Title: gshA Glutamate--cysteine ligase in Proteus mirabilis [B4EUV9]

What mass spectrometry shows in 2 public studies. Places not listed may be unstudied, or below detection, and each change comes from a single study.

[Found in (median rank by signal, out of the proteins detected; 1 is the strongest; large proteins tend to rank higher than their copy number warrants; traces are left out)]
• cultured cells  rank 320 of 1700 (1 study)
• biofilm (Proteus mirabilis with Escherichia coli with Enterococcus faecalis)  rank 1300 of 5700 (1 study)
• biofilm (Proteus mirabilis with Escherichia coli)  rank 1200 of 5300 (1 study)
• biofilm (Proteus mirabilis with Enterococcus faecalis)  rank 1200 of 5000 (1 study)